**CBS domain-containing protein (LOC123086941) in Triticum aestivum**

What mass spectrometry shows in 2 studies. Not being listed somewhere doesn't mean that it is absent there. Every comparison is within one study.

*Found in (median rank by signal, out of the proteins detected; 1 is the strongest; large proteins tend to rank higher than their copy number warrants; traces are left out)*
* root: no. 440 of 6100 (1 study)
* leaf: no. 590 of 4100 (1 study)

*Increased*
* drought (20% PEG-6000, 8 days) vs control [leaves of hydroponically grown wheat seedlings (cultivar Leningradskaya 6)]: 1.9× (n=3)